== CYFIP related Rac1 interactor A (Cyria) in Rattus norvegicus ==

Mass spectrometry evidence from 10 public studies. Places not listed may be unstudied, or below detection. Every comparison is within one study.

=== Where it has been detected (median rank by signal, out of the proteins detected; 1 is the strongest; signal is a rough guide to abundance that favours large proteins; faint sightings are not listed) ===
  visual cortex  #1100 of 1900 (1 study)
  lung  #2500 of 7600 (2 studies, 2200 to 2800)
  brain  #1800 of 3900 (1 study)
  cerebellum molecular layer  #2300 of 5100 (1 study)
  spinal cord  #2900 of 6700 (2 studies, 2500 to 3300)
  bone marrow mesenchymal stromal cells  #3200 of 7300 (1 study)
  testis  #2900 of 5600 (1 study)
  heart  #2700 of 4600 (1 study)
  cerebellar white matter  #2800 of 4900 (1 study)
  INS-1E cells  #6900 of 10000 (1 study)

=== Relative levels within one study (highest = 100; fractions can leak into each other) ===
  lung 100, testis 71, skeletal muscle 66, kidney 19

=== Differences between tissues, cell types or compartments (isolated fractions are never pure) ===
  Rattus norvegicus | lung vs kidney | 4.6x higher (n=4)